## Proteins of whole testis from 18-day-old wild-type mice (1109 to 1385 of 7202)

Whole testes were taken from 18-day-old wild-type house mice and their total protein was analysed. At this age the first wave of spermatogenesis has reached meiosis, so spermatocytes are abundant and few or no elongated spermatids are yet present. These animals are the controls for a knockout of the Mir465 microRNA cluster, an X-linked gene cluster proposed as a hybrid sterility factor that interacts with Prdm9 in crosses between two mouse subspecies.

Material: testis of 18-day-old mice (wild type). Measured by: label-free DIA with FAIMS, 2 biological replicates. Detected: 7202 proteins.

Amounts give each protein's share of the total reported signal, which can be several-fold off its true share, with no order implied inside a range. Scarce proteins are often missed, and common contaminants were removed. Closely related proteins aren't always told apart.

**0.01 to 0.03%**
- Abhd10, Palmitoyl-protein thioesterase ABHD10, mitochondrial
- Abhd12, Lysophosphatidylserine lipase ABHD12
- Acaa1a, 3-ketoacyl-CoA thiolase A, peroxisomal
- Acadsb, Short/branched chain specific acyl-CoA dehydrogenase, mitochondrial
- Acot9, Acyl-coenzyme A thioesterase 9, mitochondrial
- Actr2, Actin-related protein 2
- Add3, Gamma-adducin
- Adh1, Alcohol dehydrogenase 1
- Agps, Alkyldihydroxyacetonephosphate synthase, peroxisomal
- Ahsa1, Activator of 90 kDa heat shock protein ATPase homolog 1
- Aimp1, Aminoacyl tRNA synthase complex-interacting multifunctional protein 1
- Ak1, Adenylate kinase isoenzyme 1
- Aldh18a1, Delta-1-pyrroline-5-carboxylate synthase
- Aldh7a1, Alpha-aminoadipic semialdehyde dehydrogenase
- Ankfy1, Rabankyrin-5
- Aoc3, Amine oxidase [copper-containing] 3
- Ap2a2, AP-2 complex subunit alpha-2
- Ap2s1, AP-2 complex subunit sigma
- Ap3m1, AP-3 complex subunit mu-1
- Apeh, Acylamino-acid-releasing enzyme
- Apip, Methylthioribulose-1-phosphate dehydratase
- Apmap, Adipocyte plasma membrane-associated protein
- Apoh, Beta-2-glycoprotein 1
- Apoo, MICOS complex subunit Mic26
- Asl, Argininosuccinate lyase
- Atp13a1, Endoplasmic reticulum transmembrane helix translocase
- Atp5f1d, ATP synthase F(1) complex subunit delta, mitochondrial
- Atp6v0d1, V-type proton ATPase subunit d 1
- Atp6v1e1, V-type proton ATPase subunit E 1
- Blmh, Bleomycin hydrolase
- Cab39, Calcium-binding protein 39
- Cadm1, Cell adhesion molecule 1
- Carmil1, F-actin-uncapping protein LRRC16A
- Casp6, Caspase-6
- Cav1, Caveolin-1
- Cavin1, Caveolae-associated protein 1
- Cbr1, Carbonyl reductase [NADPH] 1
- Cbr2, Carbonyl reductase [NADPH] 2
- Cbx1, Chromobox protein homolog 1
- Cbx3, Chromobox protein homolog 3
- Ccar1, Cell division cycle and apoptosis regulator protein 1
- Ccar2, Cell cycle and apoptosis regulator protein 2
- Cd2ap, CD2-associated protein
- Cdc37, Hsp90 co-chaperone Cdc37
- Cdk2, Cyclin-dependent kinase 2
- Cdv3, Protein CDV3
- Chd4, Chromodomain-helicase-DNA-binding protein 4
- Cisd1, CDGSH iron-sulfur domain-containing protein 1
- Clptm1, Putative lipid scramblase CLPTM1
- Cltb, Clathrin light chain B
- Cmas, N-acylneuraminate cytidylyltransferase
- Cnpy2, Protein canopy homolog 2
- Cope, Coatomer subunit epsilon
- Cops4, COP9 signalosome complex subunit 4
- Cp, Ceruloplasmin
- Cpox, Oxygen-dependent coproporphyrinogen-III oxidase, mitochondrial
- Cpsf6, Cleavage and polyadenylation specificity factor subunit 6
- Creld2, Protein disulfide isomerase Creld2
- Crk, Adapter molecule crk
- Csde1, Cold shock domain-containing protein E1
- Csnk2a1, Casein kinase II subunit alpha
- Csnk2a2, Casein kinase II subunit alpha'
- Ctbp2, C-terminal-binding protein 2
- Ctnna1, Catenin alpha-1
- Ctnnbl1, Beta-catenin-like protein 1
- Ctsl, Procathepsin L
- Cul3, Cullin-3
- Dbi, Acyl-CoA-binding protein
- Ddx3x, ATP-dependent RNA helicase DDX3X
- Ddx42, ATP-dependent RNA helicase DDX42
- Dnaaf5, Dynein axonemal assembly factor 5
- Dnajc11, DnaJ homolog subfamily C member 11
- Dnajc13, DnaJ heat shock protein family (Hsp40) member C13
- Dnajc7, DnaJ homolog subfamily C member 7
- Dnajc8, DnaJ homolog subfamily C member 8
- Dpep1, Dipeptidase 1
- Dpysl3, Dihydropyrimidinase-related protein 3
- Edc4, Enhancer of mRNA-decapping protein 4
- Efhd1, EF-hand domain-containing protein D1
- Eif1b, Eukaryotic translation initiation factor 1b
- Eif3j1/Eif3j2, Eukaryotic translation initiation factor 3 subunit J-A
- Eif3k, Eukaryotic translation initiation factor 3 subunit K
- Eif3l, Eukaryotic translation initiation factor 3 subunit L
- Eif3m, Eukaryotic translation initiation factor 3 subunit M
- Entpd2, Ectonucleoside triphosphate diphosphohydrolase 2
- Ephx1, Epoxide hydrolase 1
- Ero1a, ERO1-like protein alpha
- Ewsr1, RNA-binding protein EWS
- F13a1, Coagulation factor XIII A chain
- Fbln5, Fibulin-5
- Fbxl19, F-box/LRR-repeat protein 19
- Fbxo21, F-box only protein 21
- Fetub, Fetuin-B
- Fgb, Fibrinogen beta chain
- Fkbp9, Peptidyl-prolyl cis-trans isomerase FKBP9
- Fubp3, Far upstream element (FUSE) binding protein 3
- Fuca1, Tissue alpha-L-fucosidase
- G3bp1, Ras GTPase-activating protein-binding protein 1
- Gatd1, Glutamine amidotransferase-like class 1 domain-containing protein 1
- Gatd3, Glutamine amidotransferase-like class 1 domain-containing protein 3, mitochondrial
- Gcna, Germ cell nuclear acidic protein
- Gdi1, Rab GDP dissociation inhibitor alpha
- Gfus, GDP-L-fucose synthase
- Ggct, Gamma-glutamylcyclotransferase
- Glrx3, Glutaredoxin-3
- Golt1b, Vesicle transport protein GOT1B
- Gpd1l, Glycerol-3-phosphate dehydrogenase 1-like protein
- Gpx4, Phospholipid hydroperoxide glutathione peroxidase GPX4
- Gsn, Gelsolin
- Gspt1, Eukaryotic peptide chain release factor GTP-binding subunit ERF3A
- Gspt2, Eukaryotic peptide chain release factor GTP-binding subunit ERF3B
- Gtf2i, General transcription factor II-I
- H2ax, Histone H2AX
- Hccs, Holocytochrome c-type synthase
- Hcfc1, Host cell factor 1
- Hibadh, 3-hydroxyisobutyrate dehydrogenase, mitochondrial
- Hibch, 3-hydroxyisobutyryl-CoA hydrolase, mitochondrial
- Hmgcs1, Hydroxymethylglutaryl-CoA synthase, cytoplasmic
- Hmox2, Heme oxygenase 2
- Hnrnph3, Heterogeneous nuclear ribonucleoprotein H3
- Hpcal1, Hippocalcin-like protein 1
- Hprt1, Hypoxanthine-guanine phosphoribosyltransferase
- Hsd17b10, 3-hydroxyacyl-CoA dehydrogenase type-2
- Hsd17b11, Estradiol 17-beta-dehydrogenase 11
- Hsd3b6, 3 beta-hydroxysteroid dehydrogenase/Delta 5-->4-isomerase type 6
- Hspbp1, Hsp70-binding protein 1
- Htt, Huntingtin
- Huwe1, E3 ubiquitin-protein ligase HUWE1
- Iah1, Isoamyl acetate-hydrolyzing esterase 1 homolog
- Ide, Insulin-degrading enzyme
- Idh3b, Isocitrate dehydrogenase
- Ilkap, Integrin-linked kinase-associated serine/threonine phosphatase 2C
- Ipo7, Importin-7
- Kif2a, Kinesin-like protein KIF2A
- Kpna4, Importin subunit alpha-3
- Kpna6, Importin subunit alpha-7
- Kyat3, Kynurenine--oxoglutarate transaminase 3
- Lama2, Laminin subunit alpha-2
- Lancl1, Glutathione S-transferase LANCL1
- Larp1, La-related protein 1
- Lig1, DNA ligase 1
- Lig3, DNA ligase 3
- Lrp1, Prolow-density lipoprotein receptor-related protein 1
- Lrrc40, Leucine-rich repeat-containing protein 40
- Luc7l2, Putative RNA-binding protein Luc7-like 2
- Lypla1, Acyl-protein thioesterase 1
- Lztfl1, Leucine zipper transcription factor-like protein 1
- Map1lc3b, Microtubule-associated protein 1 light chain 3 beta
- Mapk14, Mitogen-activated protein kinase 14
- Mat2b, Methionine adenosyltransferase 2 subunit beta
- Mcmbp, Mini-chromosome maintenance complex-binding protein
- Mien1, Migration and invasion enhancer 1
- Minpp1, Multiple inositol polyphosphate phosphatase 1
- Mogs, Mannosyl-oligosaccharide glucosidase
- Mpdu1, Mannose-P-dolichol utilization defect 1 protein
- Mtdh, Protein LYRIC
- Mtor, Serine/threonine-protein kinase mTOR
- Mtr, Methionine synthase
- Mug1, Murinoglobulin-1
- Nap1l1, Nucleosome assembly protein 1-like 1
- Napa, Alpha-soluble NSF attachment protein
- Ncbp1, Nuclear cap-binding protein subunit 1
- Ndufb3, NADH dehydrogenase [ubiquinone] 1 beta subcomplex subunit 3
- Ndufc2, NADH dehydrogenase [ubiquinone] 1 subunit C2
- Nectin2, Nectin-2
- Nipsnap1, Protein NipSnap homolog 1
- Nln, Neurolysin, mitochondrial
- Npm3, Nucleoplasmin-3
- Nrdc, Nardilysin
- Nsun2, RNA cytosine C(5)-methyltransferase NSUN2
- Nucb1, Nucleobindin-1
- Nup155, Nuclear pore complex protein Nup155
- Nup62, Nuclear pore glycoprotein p62
- Nup93, Nuclear pore complex protein Nup93
- Opa1, Dynamin-like GTPase OPA1, mitochondrial
- Oplah, 5-oxoprolinase
- Osbpl11, Oxysterol-binding protein-related protein 11
- Oxct1, Succinyl-CoA:3-ketoacid coenzyme A transferase 1, mitochondrial
- Pafah1b1, Platelet-activating factor acetylhydrolase IB subunit beta
- Pak2, Serine/threonine-protein kinase PAK 2
- Pcyox1, Prenylcysteine oxidase 1
- Pcyt1a, Choline-phosphate cytidylyltransferase A
- Pdcd10, Programmed cell death protein 10
- Pdcd11, Protein RRP5 homolog
- Pdha1, Pyruvate dehydrogenase E1 component subunit alpha, somatic form, mitochondrial
- Pdp1, [Pyruvate dehydrogenase [acetyl-transferring]]-phosphatase 1, mitochondrial
- Pelp1, Proline-, glutamic acid- and leucine-rich protein 1
- Pex19, Peroxisomal biogenesis factor 19
- Pfas, Phosphoribosylformylglycinamidine synthase
- Pgm2l1, Glucose 1,6-bisphosphate synthase
- Pgm5, Phosphoglucomutase-like protein 5
- Pin1, Peptidyl-prolyl cis-trans isomerase NIMA-interacting 1
- Plcd1, 1-phosphatidylinositol 4,5-bisphosphate phosphodiesterase delta-1
- Plg, Plasminogen
- Plin3, Perilipin-3
- Plrg1, Pleiotropic regulator 1
- Pold1, DNA polymerase delta catalytic subunit
- Ppa2, Inorganic pyrophosphatase 2, mitochondrial
- Ppm1g, Protein phosphatase 1G
- Prps1, Ribose-phosphate pyrophosphokinase 1
- Prune1, Exopolyphosphatase PRUNE1
- Psip1, PC4 and SFRS1-interacting protein
- Psmd6, 26S proteasome non-ATPase regulatory subunit 6
- Ptpn1, Tyrosine-protein phosphatase non-receptor type 1
- Puf60, Poly(U)-binding-splicing factor PUF60
- Pzp, Pregnancy zone protein
- Qki, KH domain-containing RNA-binding protein QKI
- QNG1, Queuosine 5'-phosphate N-glycosylase/hydrolase
- Rcc1, Regulator of chromosome condensation
- Rcn2, Reticulocalbin-2
- Rfc4, Replication factor C subunit 4
- Rhot1, Mitochondrial Rho GTPase 1
- Rmdn2, Regulator of microtubule dynamics protein 2
- Rnf181, E3 ubiquitin-protein ligase RNF181
- Rnmt, mRNA cap guanine-N(7) methyltransferase
- Rps28, Small ribosomal subunit protein eS28
- Rps6ka3, Ribosomal protein S6 kinase alpha-3
- Rras2, Ras-related protein R-Ras2
- S100a10, Protein S100-A10
- Sart3, Spliceosome associated factor 3, U4/U6 recycling protein
- Sec23a, Protein transport protein Sec23A
- Sec23b, Protein transport protein Sec23B
- Sec61b, Protein transport protein Sec61 subunit beta
- Septin2, Septin-2
- Serbp1, SERPINE1 mRNA-binding protein 1
- Serpinb1a, Leukocyte elastase inhibitor A
- Serpinc1, Antithrombin-III
- Sfn, 14-3-3 protein sigma
- Sgpl1, Sphingosine-1-phosphate lyase 1
- Slc29a1, Equilibrative nucleoside transporter 1
- Snrpf, Small nuclear ribonucleoprotein F
- Snx2, Sorting nexin-2
- Snx27, Sorting nexin-27
- Soat1, Sterol O-acyltransferase 1
- Srp72, Signal recognition particle subunit SRP72
- Srprb, Signal recognition particle receptor subunit beta
- Stat1, Signal transducer and activator of transcription 1
- Stk39, STE20/SPS1-related proline-alanine-rich protein kinase
- Stom, Stomatin
- Stub1, E3 ubiquitin-protein ligase CHIP
- Sun2, SUN domain-containing protein 2
- Surf6, Surfeit locus protein 6
- Sycp3, Synaptonemal complex protein 3
- Syne2, Nesprin-2
- Tacc1, Transforming acidic coiled-coil-containing protein 1
- Tagln, Transgelin
- Tardbp, TAR DNA-binding protein 43
- Tbl2, Transducin beta-like protein 2
- Tcea1, Transcription elongation factor A protein 1
- Tcerg1, Transcription elongation regulator 1
- Tjp1, Tight junction protein 1
- Tkfc, Triokinase/FMN cyclase
- Tma7, Translation machinery-associated protein 7
- Tmed2, Transmembrane emp24 domain-containing protein 2
- Tmem167a, Protein kish-A
- Tmem35a, Novel acetylcholine receptor chaperone
- Tmsb15b2, Thymosin beta
- Tomm20, Mitochondrial import receptor subunit TOM20 homolog
- Tpm4, Tropomyosin alpha-4 chain
- Trip13, Pachytene checkpoint protein 2 homolog
- Trnt1, CCA tRNA nucleotidyltransferase 1, mitochondrial
- Tuba4a, Tubulin alpha-4A chain
- Txnrd1, Thioredoxin reductase 1, cytoplasmic
- U2af1, Splicing factor U2AF 35 kDa subunit
- Uba3, NEDD8-activating enzyme E1 catalytic subunit
- Ubap2l, Ubiquitin-associated protein 2-like
- Ubfd1, Ubiquitin domain-containing protein UBFD1
- Ubr4, E3 ubiquitin-protein ligase UBR4
- Unc119, Protein unc-119 homolog A
- Uqcrq, Cytochrome b-c1 complex subunit 8
- Usp47, Ubiquitin carboxyl-terminal hydrolase 47
- Vps26a, Vacuolar protein sorting-associated protein 26A
- Wasl, Actin nucleation-promoting factor WASL
- Wdr36, WD repeat domain 36
- Wnk1, Serine/threonine-protein kinase WNK1
- Xpo7, Exportin-7
- Xrn2, 5'-3' exoribonuclease 2